Homo sapiens APC2 Adenomatous polyposis coli protein 2

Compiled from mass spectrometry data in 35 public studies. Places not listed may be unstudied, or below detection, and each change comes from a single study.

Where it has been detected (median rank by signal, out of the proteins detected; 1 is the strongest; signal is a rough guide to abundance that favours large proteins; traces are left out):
  transplanted colon organoids | no. 360 of 6700 (1 study)
  choroid plexus organoids | no. 510 of 6300 (1 study)
  colon organoids | no. 710 of 7500 (1 study)
  ovarian tumor | no. 1600 of 8900 (1 study)
  Merkel cell carcinoma xenograft tumor (Homo sapiens with Mus musculus) | no. 1800 of 11000 (1 study)
  monocytes | no. 1400 of 3400 (1 study)
  cerebral organoids | no. 2100 of 6800 (3 studies, 600 to 4600)
  prefrontal cortex | no. 2400 of 8500 (1 study)
  white matter | no. 3400 of 6900 (1 study)
  induced pluripotent stem cells | no. 4300 of 8800 (2 studies, 2200 to 6400)
  induced neurons | no. 4000 of 7600 (3 studies, 3100 to 4500)
  iPSC-derived neural cells | no. 4300 of 8300 (1 study)
  MAST109 cells | no. 4600 of 8700 (1 study)
  MEL202 R625G-DEG cells | no. 4400 of 7900 (1 study)
  right atrium | no. 3500 of 5200 (1 study)
  KCNR cells | no. 4600 of 8700 (1 study)
  Mast97 cells | no. 4700 of 8700 (1 study)
  A375 cells | no. 3700 of 5500 (1 study)
  iPSC-derived neuronal cells | no. 4700 of 7600 (1 study)
  D283 Med cells | no. 5200 of 9600 (1 study)
  SH-SY5Y cells | no. 5000 of 8700 (1 study)
  MD55A3 cells | no. 4900 of 7700 (1 study)
  iPSC-derived dopaminergic neurons | no. 5200 of 8800 (1 study)
  mobilized peripheral blood CD34+ cells | no. 5800 of 8300 (1 study)

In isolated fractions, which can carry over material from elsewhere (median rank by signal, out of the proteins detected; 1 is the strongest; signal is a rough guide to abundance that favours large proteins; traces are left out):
  angular gyrus, sarkosyl-insoluble fraction | no. 2100 of 7500 (1 study)

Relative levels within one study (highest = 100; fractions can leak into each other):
  NALM-6 cells 100, Kasumi-2 cells 34, MHH-CALL-3 cells 23, MOLT-4 cells 21, down to LC4-1 cells 7

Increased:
  riboflavin-deficient vs 1 µM riboflavin medium, 144 h — human A375 melanoma cells — 4.6x (n=5)
  cortical organoids (IDMA medium) vs undifferentiated iPSCs — 10-week cortical organoids differentiated from human induced pluripotent stem cells vs human induced pluripotent stem cells (UCLiOO017-A-1 line) — quantified only in IDMA organoid (n=3)
  cortical organoids (BrainPhys medium) vs undifferentiated iPSCs — 10-week cortical organoids differentiated from human induced pluripotent stem cells vs human induced pluripotent stem cells (UCLiOO017-A-1 line) — quantified only in BrainPhys organoid (n=3)
  14 days of differentiation (PBS) vs undifferentiated — human neural stem cells differentiated in culture for 14 days vs human neural stem cells in culture — 1.8x (n=3)
  day 7 of neuronal induction vs undifferentiated iPSCs — human iPSC-derived cells carrying doxycycline-inducible NGN2, cultured feeder-free — 2.5x (n=3)
  day 14 of neuronal induction vs undifferentiated iPSCs — human iPSC-derived cells carrying doxycycline-inducible NGN2, cultured feeder-free — 2.6x (n=3)
  pro-fibrotic conditions (no bFGF, higher seeding density) vs control (bFGF) — decellularized extracellular matrix deposited by iPSC-derived cardiac fibroblasts — 3.5x (n=3)
  day 3 of neuronal differentiation vs undifferentiated iPSCs — human KOLF2.1J iPSCs differentiated into neurons in culture — quantified only in day 3 (n=5)
  day 7 of neuronal differentiation vs undifferentiated iPSCs — human KOLF2.1J iPSCs differentiated into neurons in culture — quantified only in day 7 (n=5)
  day 10 of neuronal differentiation vs undifferentiated iPSCs — human KOLF2.1J iPSCs differentiated into neurons in culture — quantified only in day 10 (n=5)
  day 14 of neuronal differentiation vs undifferentiated iPSCs — human KOLF2.1J iPSCs differentiated into neurons in culture — quantified only in day 14 (n=5); this study has 2 more such comparisons
  tamoxifen-resistant (TAMR) vs parental, both serum-starved and unstimulated — human MCF7 breast cancer cells — 4.2x (n=3)

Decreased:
  H1N1 (MOI 5, 48 h) vs mock infection — human iPSC-derived (KOLF2.1J) neurons differentiated for 21 days — 1.8x (n=3)
  H1N1 (MOI 5, 5 days) vs mock infection — human iPSC-derived (KOLF2.1J) neurons differentiated for 21 days — 2x (n=3)
  HSV-1 (MOI 0.1, 5 days) vs mock infection — human iPSC-derived (KOLF2.1J) neurons differentiated for 21 days — 2.1x (n=3)
  HSV-1 (MOI 1, 5 days) vs mock infection — human iPSC-derived (KOLF2.1J) neurons differentiated for 21 days — 2.1x (n=3)

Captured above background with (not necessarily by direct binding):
  FLAG-BGRL pull-down vs empty vector — anti-FLAG pull-downs from human HCT116 cells — 2x (n=6)

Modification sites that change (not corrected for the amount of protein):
  S108 phosphorylation (O95996): 10% serum (10 min) vs untreated — human MIA PaCa-2 cells — 6.9x lower (n=4)
  S1619 phosphorylation (O95996): vvDD-IL2 vaccinia virus infection vs mock — human PANC-1 pancreatic carcinoma cells — 1.4x lower (n=4)
  S2129 phosphorylation (O95996): additional 10% serum (10 min) vs untreated — human SU-DHL-4 cells — 11x lower (n=4)